**acuB (Acetoin utilization protein AcuB), Bacillus subtilis [P39066]**

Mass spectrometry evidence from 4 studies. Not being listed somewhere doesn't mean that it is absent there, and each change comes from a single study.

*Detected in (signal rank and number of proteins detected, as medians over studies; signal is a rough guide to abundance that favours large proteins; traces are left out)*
cultured cells  rank 950 of 1900 (2 studies, 550 to 1300)
pellicle biofilm  rank 1300 of 2500 (1 study)

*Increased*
crude membrane fraction of Bacillus subtilis 168 carrying pRAG3::isaA grown in LB medium | subtilin-induced IsaA production (2 h) vs non-induced | quantified only in IsaA induced (n=3)
Bacillus subtilis 168 cells grown in LB | transition phase vs late exponential phase, wild type | 3.8× (n=4)
Bacillus subtilis 168 cells grown in LB | transition phase vs late exponential phase, (p)ppGpp0 mutant | 1.7× (n=4)